tmem33, Transmembrane protein 33, Danio rerio [Q803C2]

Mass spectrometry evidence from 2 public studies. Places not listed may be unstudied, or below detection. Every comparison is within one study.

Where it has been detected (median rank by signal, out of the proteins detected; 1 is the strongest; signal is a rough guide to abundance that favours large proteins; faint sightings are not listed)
• PAC2 cells	rank 900 of 6400 (1 study)
• larva	rank 920 of 1300 (1 study)

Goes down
• zebrafish PAC2 embryonic cell line cultured cells | day 28 (late stationary phase) vs day 4 (early exponential phase) | 2.2-fold (n=3)